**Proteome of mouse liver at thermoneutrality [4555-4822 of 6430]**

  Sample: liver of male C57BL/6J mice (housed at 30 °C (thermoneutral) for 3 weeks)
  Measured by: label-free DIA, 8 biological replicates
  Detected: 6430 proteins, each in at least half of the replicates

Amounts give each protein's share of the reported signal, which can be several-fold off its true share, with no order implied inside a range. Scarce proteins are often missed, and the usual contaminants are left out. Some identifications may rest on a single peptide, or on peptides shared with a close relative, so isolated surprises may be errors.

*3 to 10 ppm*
Protein AATF (Aatf); ATP-binding cassette sub-family B member 5 (Abcb5/Abcb4); ATP-binding cassette sub-family G member 8 (Abcg8); Palmitoyl-protein thioesterase ABHD10, mitochondrial (Abhd10); (Lyso)-N-acylphosphatidylethanolamine lipase (Abhd4); Acyl-CoA-binding domain-containing protein 6 (Acbd6); Acyl-coenzyme A thioesterase 9, mitochondrial (Acot9); Double-stranded RNA-specific adenosine deaminase (Adar); Agrin (Agrn); AFG2-interacting ribosome maturation factor (Airim).
A-kinase anchor protein 12 (Akap12); Dol-P-Glc:Glc(2)Man(9)GlcNAc(2)-PP-Dol alpha-1,2-glucosyltransferase (Alg10b); Alpha-1,3/1,6-mannosyltransferase ALG2 (Alg2); Dol-P-Man:Man(5)GlcNAc(2)-PP-Dol alpha-1,3-mannosyltransferase (Alg3); Dolichyl pyrophosphate Glc1Man9GlcNAc2 alpha-1,3-glucosyltransferase (Alg8); Probable RNA/DNA demethylase ALKBH6 (Alkbh6); Alpha-ketoglutarate-dependent dioxygenase alkB homolog 7, mitochondrial (Alkbh7); Anaphase-promoting complex subunit 13 (Anapc13); Ankyrin repeat and SAM domain-containing protein 1A (Anks1a); Amyloid beta precursor like protein 2 (Aplp2).
Rho GTPase-activating protein 18 (Arhgap18); Rho GTPase-activating protein 6 (Arhgap6); AT-rich interactive domain-containing protein 1B (Arid1b); E3 ubiquitin-protein ligase ARIH2 (Arih2); Ankyrin repeat and SOCS box protein 13 (Asb13); Activating signal cointegrator 1 complex subunit 1 (Ascc1); Autophagy-related protein 9A (Atg9a); Plasma membrane calcium-transporting ATPase 4 (Atp2b4); V-type proton ATPase 16 kDa proteolipid subunit c (Atp6v0c); Phospholipid-transporting ATPase IC (Atp8b1).
Attractin (Atrn); Bcl2-associated agonist of cell death (Bad); Basal cell adhesion molecule (Bcam); Breast cancer anti-estrogen resistance protein 3 homolog (Bcar3); Beclin-1 (Becn1); BMP-2-inducible protein kinase (Bmp2k); BLOC-1-related complex subunit 7 (Borcs7); C1GALT1-specific chaperone 1 (C1galt1c1); Calcium-binding and spermatid-specific protein 1 (Cabs1); Voltage-dependent calcium channel subunit alpha-2/delta-2 (Cacna2d2).
Cell adhesion molecule 3 (Cadm3); Calcium/calmodulin-dependent protein kinase type II subunit gamma (Camk2g); Calmodulin-regulated spectrin-associated protein 3 (Camsap3); Chromobox protein homolog 5 (Cbx5); T-complex protein 1 subunit zeta-2 (Cct6b); CD2 antigen cytoplasmic tail-binding protein 2 (Cd2bp2); CD59A glycoprotein (Cd59a); Cell surface hyaluronidase (Cemip2); Centrosomal protein of 170 kDa protein B (Cep170b); Centrin-3 (Cetn3).
Coiled-coil-helix-coiled-coil-helix domain-containing protein 5 (Chchd5); Citron Rho-interacting kinase (Cit); H(+)/Cl(-) exchange transporter 4 (Clcn4); Bis(monoacylglycero)phosphate synthase CLN5 (Cln5); Cx9C motif-containing protein 4 (Cmc4); Collectin-12 (Colec12); Crooked neck-like protein 1 (Crnkl1); RNA polymerase II subunit A C-terminal domain phosphatase (Ctdp1); Spliceosome-associated protein CWC27 homolog (Cwc27); Cytochrome P450 3A41 (Cyp3a41a).
D-2-hydroxyglutarate dehydrogenase, mitochondrial (D2hgdh); Phospholipase DDHD1 (Ddhd1); DENN domain-containing protein 5B (Dennd5b); DNA methyltransferase 1-associated protein 1 (Dmap1); DnaJ homolog subfamily B member 9 (Dnajb9); DnaJ homolog subfamily C member 5 (Dnajc5); DnaJ homolog subfamily C member 9 (Dnajc9); 5-hydroxymethyl-dUMP N-hydrolase (Dnph1); Deoxynucleotidyltransferase terminal-interacting protein 2 (Dnttip2); Dysbindin (Dtnbp1).
Dysferlin (Dysf); EGF-containing fibulin-like extracellular matrix protein 1 (Efemp1); ELMO domain-containing protein 2 (Elmod2); Elongin-A (Eloa); Ribosomal RNA small subunit methyltransferase NEP1 (Emg1); Enolase-phosphatase E1 (Enoph1); Histone acetyltransferase p300 (Ep300/Crebbp); Erlin-1 (Erlin1); Electron transfer flavoprotein beta subunit lysine methyltransferase (Etfbkmt); Ecotropic viral integration site 5 protein (Evi5).
Exosome complex component CSL4 (Exosc1); Exosome complex component 10 (Exosc10); Protein FAM25A (Fam25a); Protein FAM50A (Fam50a); Protein FAM91A1 (Fam91a1); Fibulin-5 (Fbln5); F-box/LRR-repeat protein 15 (Fbxl15); F-box only protein 21 (Fbxo21); Formin-binding protein 1 (Fnbp1); Forkhead box protein K1 (Foxk1).
Polypeptide N-acetylgalactosaminyltransferase 1 (Galnt1); Neutral alpha-glucosidase C (Ganc); Transcriptional repressor p66 alpha (Gatad2a); GRIP and coiled-coil domain-containing protein 2 (Gcc2); Alpha-galactosidase A (Gla); Glia maturation factor gamma (Gmfg); Dihydroxyacetone phosphate acyltransferase (Gnpat); EKC/KEOPS complex subunit GON7 (Gon7); GPI-anchor transamidase component GPAA1 (Gpaa1); Glycerophosphocholine phosphodiesterase GPCPD1 (Gpcpd1).
Protein GPR107 (Gpr107); Beta-adrenergic receptor kinase 1 (Grk2); HEAT repeat-containing protein 5B (Heatr5b); Hyccin 2 (Hycc2); Interferon alpha/beta receptor 2 (Ifnar2); Immunoglobulin kappa chain variable 12-41 (Igkv12-41); Pro-interleukin-16 (Il16); Protein ILRUN (Ilrun); Mitochondrial inner membrane protease subunit 2 (Immp2l); U3 small nucleolar ribonucleoprotein protein IMP4 (Imp4).
Intersectin-2 (Itsn2); Killer cell lectin-like receptor subfamily B member 1A (Klrb1a); Ladinin-1 (Lad1); Inner nuclear membrane protein Man1 (Lemd3); RNA polymerase-associated protein LEO1 (Leo1); Hormone-sensitive lipase (Lipe); Protein LLP homolog (Llph); Phosphatidate phosphatase LPIN1 (Lpin1); Leucine-rich repeat-containing protein 58 (Lrrc58); Macoilin (Maco1).
Microtubule-associated protein 1 light chain 3 beta (Map1lc3b); 7SK snRNA methylphosphate capping enzyme (Mepce); Hepatocyte growth factor receptor (Met); Methylated-DNA--protein-cysteine methyltransferase (Mgmt); MICOS complex subunit Mic10 (Micos10); GATOR2 complex protein MIOS (Mios); Mpv17-like protein (Mpv17l); Large ribosomal subunit protein uL30m (Mrpl30); DNA mismatch repair protein Msh2 (Msh2); Mitochondrial fission regulator 1 (Mtfr1).
Translation initiation factor IF-3, mitochondrial (Mtif3); N-alpha-acetyltransferase 30 (Naa30); N-alpha-acetyltransferase 38, NatC auxiliary subunit (Naa38); NCK-interacting protein with SH3 domain (Nckipsd); Nuclear receptor corepressor 1 (Ncor1); Nuclear distribution protein nudE homolog 1 (Nde1/Ndel1); Arginine-hydroxylase NDUFAF5, mitochondrial (Ndufaf5); Nectin-3 (Nectin3); Negative elongation factor E (Nelfe); MKI67 FHA domain-interacting nucleolar phosphoprotein (Nifk).
Ninjurin-1 (Ninj1); Nuclear respiratory factor 1 (Nrf1); Nucleoporin Nup37 (Nup37); ORM1-like protein 1 (Ormdl1); Osteopetrosis-associated transmembrane protein 1 (Ostm1); Ig heavy chain V region AC38 205.12 (P06330); Prolyl 4-hydroxylase subunit alpha-1 (P4ha1); Peroxisomal N(1)-acetyl-spermine/spermidine oxidase (Paox); Probable proline--tRNA ligase, mitochondrial (Pars2); Beta-parvin (Parvb).
Protocadherin beta-14 (Pcdhb14); Phosducin-like protein (Pdcl); PDZ and LIM domain protein 7 (Pdlim7); PDZ domain-containing protein 8 (Pdzd8); Platelet endothelial cell adhesion molecule (Pecam1); Proline-, glutamic acid- and leucine-rich protein 1 (Pelp1); Platelet factor 4 (Pf4); PDCD10 and GCKIII kinases-associated protein 1 (Pgcka1); Geranylgeranyl transferase type-1 subunit beta (Pggt1b); Glucose 1,6-bisphosphate synthase (Pgm2l1).
Phosphorylase b kinase regulatory subunit alpha, skeletal muscle isoform (Phka1); Phytanoyl-CoA hydroxylase-interacting protein (Phyhip); Phosphatidylinositol 4-kinase beta (Pi4kb); GPI-anchor transamidase component PIGT (Pigt); Phosphatidylinositol 4-phosphate 3-kinase C2 domain-containing subunit alpha (Pik3c2a); Phosphatidylinositol 5-phosphate 4-kinase type-2 beta (Pip4k2b); Pleckstrin homology domain-containing family F member 2 (Plekhf2); Patatin-like phospholipase domain-containing protein 6 (Pnpla6); DNA-directed RNA polymerase II subunit RPB11 (Polr2j); Phosphopantothenoylcysteine decarboxylase (Ppcdc).
RING-type E3 ubiquitin-protein ligase PPIL2 (Ppil2); Periplakin (Ppl); E3 ubiquitin-protein ligase PPP1R11 (Ppp1r11); Neurabin-2 (Ppp1r9b); Serine/threonine-protein phosphatase 2A 56 kDa regulatory subunit gamma isoform (Ppp2r5c); Protein kinase C iota type (Prkci); Phosphatidylserine synthase 1 (Ptdss1); Prostacyclin synthase (Ptgis); Protein tyrosine phosphatase type IVA 1 (Ptp4a1); Tyrosine-protein phosphatase non-receptor type 12 (Ptpn12).
Receptor-type tyrosine-protein phosphatase eta (Ptprj); Pumilio homolog 3 (Pum3); Pseudouridylate synthase 1 homolog (Pus1); tRNA pseudouridine synthase Pus10 (Pus10); Parvalbumin alpha (Pvalb); Periodic tryptophan protein 1 homolog (Pwp1); Pyridine nucleotide-disulfide oxidoreductase domain-containing protein 2 (Pyroxd2); Splicing factor C9orf78 homolog (Q3TQI7); Bombesin receptor-activated protein C6orf89 homolog (Q99KU6); Uncharacterized protein C11orf52 homolog (Q9D8L0).
Uncharacterized protein C11orf98 homolog (Q9D937); Glutaminyl-peptide cyclotransferase-like protein (Qpctl); Ras-related protein Rab-13 (Rab13); Ras-related protein Rab-3D (Rab3d/Rab3c); Rab GTPase-activating protein 1 (Rabgap1); RNA-binding motif protein, X chromosome (Rbmx); RalBP1-associated Eps domain-containing protein 1 (Reps1); Ral guanine nucleotide dissociation stimulator-like 3 (Rgl3); Rhomboid-related protein 4 (Rhbdd1); Chaperone Ric-8A (Ric8a).
RAD50-interacting protein 1 (Rint1); Serine/threonine-protein kinase RIO3 (Riok3); Regulator of MON1-CCZ1 complex (Rmc1); E3 ubiquitin-protein ligase RNF125 (Rnf125); E3 ubiquitin-protein ligase RNF169 (Rnf169); RING finger protein 214 (Rnf214); Protein XRP2 (Rp2); Ribosomal protein S6 kinase beta-1 (Rps6kb1); Ras-related protein R-Ras2 (Rras2); Protein S100-A8 (S100a8).
Sphingosine 1-phosphate receptor 1 (S1pr1); Store-operated calcium entry-associated regulatory factor (Saraf); Secretory carrier-associated membrane protein 2 (Scamp2); Short-chain dehydrogenase/reductase family 42E member 1 (Sdr42e1); Selenoprotein H (Selenoh); SH3 domain-binding protein 5 (Sh3bp5); SH3 and multiple ankyrin repeat domains protein 3 (Shank3); Sodium-dependent phosphate transport protein 3 (Slc17a2); Excitatory amino acid transporter 2 (Slc1a2); Solute carrier family 23 member 1 (Slc23a1).
Solute carrier family 25 member 32 (Slc25a32); Proton-coupled zinc antiporter SLC30A9, mitochondrial (Slc30a9); Adenosine 3'-phospho 5'-phosphosulfate transporter 1 (Slc35b2); Solute carrier family 38 member 10 (Slc38a10); Proton-coupled folate transporter (Slc46a1); Multidrug and toxin extrusion protein 1 (Slc47a1); Small integral membrane protein 15 (Smim15); Sorting nexin-8 (Snx8); Serine/threonine-protein kinase 38-like (Stk38l/Stk38); Syntaxin-binding protein 5 (Stxbp5).
Synaptojanin-1 (Synj1); SUZ RNA-binding domain-containing (Szrd1); Transcription initiation factor TFIID subunit 5 (Taf5); TBC1 domain family member 10A (Tbc1d10a); TBC1 domain family member 22A (Tbc1d22a); Transcobalamin-2 (Tcn2); Tudor domain-containing protein 3 (Tdrd3); Tudor and KH domain-containing protein (Tdrkh); THO complex subunit 2 (Thoc2); THO complex subunit 5 homolog (Thoc5).
Fructose-2,6-bisphosphatase TIGAR (Tigar); Transducin-like enhancer protein 3 (Tle3); Transmembrane protein 168 (Tmem168); Tenascin (Tnc); Apoptosis-stimulating of p53 protein 2 (Tp53bp2); Transformer-2 protein homolog alpha (Tra2a); Trafficking protein particle complex subunit 2-like protein (Trappc2l); Trafficking protein particle complex subunit 4 (Trappc4); TP53-regulated inhibitor of apoptosis 1 (Triap1); E3 ubiquitin-protein ligase TRIM21 (Trim21).
E3 ubiquitin-protein ligase TRIM32 (Trim32); E3 ubiquitin-protein ligase TRIM65 (Trim65); Thyroid receptor-interacting protein 6 (Trip6); Translin-associated protein X (Tsnax); U5 small nuclear ribonucleoprotein TSSC4 (Tssc4); Tetratricopeptide repeat protein 4 (Ttc4); Gamma-tubulin complex component 3 (Tubgcp3); E3 ubiquitin-protein ligase UBR2 (Ubr2); Protein unc-119 homolog B (Unc119b); Vacuolar protein sorting-associated protein 33A (Vps33a).
Wings apart-like protein homolog (Wapl); pre-mRNA 3' end processing protein WDR33 (Wdr33); WD repeat-containing protein 81 (Wdr81); WAS/WASL-interacting protein family member 1 (Wipf1); WAS/WASL-interacting protein family member 2 (Wipf2); YTH domain-containing protein 1 (Ythdc1); Zinc finger CCCH domain-containing protein 13 (Zc3h13); Cytoplasmic 60S subunit biogenesis factor ZNF622 (Znf622).